Title: PE 44:10

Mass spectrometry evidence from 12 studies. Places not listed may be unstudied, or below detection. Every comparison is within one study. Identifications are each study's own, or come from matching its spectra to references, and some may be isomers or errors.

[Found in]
- brain (Mus musculus) [3 studies]
- skeletal muscle (Mus musculus) [3 studies]
- retina (Mus musculus) [3 studies]
- sciatic nerve (Mus musculus) [2 studies]
- frontal cortex (Homo sapiens) [1 study]
- adrenal gland (Mus musculus) [1 study]
- blood plasma (Mus musculus) [1 study]
- epididymal adipose tissue (Mus musculus) [1 study]
- cerebral cortex (Mus musculus) [1 study]
- spinal cord (Mus musculus) [1 study]
- liver (Mus musculus) [1 study]
- hippocampus (Rattus norvegicus) [1 study]
- heart (Rattus norvegicus) [1 study]

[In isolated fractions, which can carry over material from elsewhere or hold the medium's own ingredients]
- frontal cortex, extracellular vesicles (Homo sapiens) [1 study]

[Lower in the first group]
- Fads2 knockout vs wild type [brain of 8-10 week old male C57BL/6J mice]: 2.4x (n=3)
- Fads2 knockout vs wild type [skeletal muscle of 8-10 week old male C57BL/6J mice]: 4.1x (n=3)
- aged (112 weeks) vs young (8 weeks) [femoral muscle of male C57BL/6J mice]: 1.6x (n=5)
- Cre-positive (Myrf loss) vs Cre-negative, 12 weeks after tamoxifen [spinal cord of Plp1-iCKO-Myrf mice]: 1.5x (n=5)